Danio rerio rock2b (Rho-associated protein kinase)

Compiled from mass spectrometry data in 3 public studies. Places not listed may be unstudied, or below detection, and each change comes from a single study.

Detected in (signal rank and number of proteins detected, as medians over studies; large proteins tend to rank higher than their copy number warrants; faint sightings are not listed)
larval trunk  #520 of 5700 (1 study)
ventricle  #1800 of 5000 (1 study)
atrium  #1900 of 5300 (1 study)
embryo  #3500 of 7700 (1 study)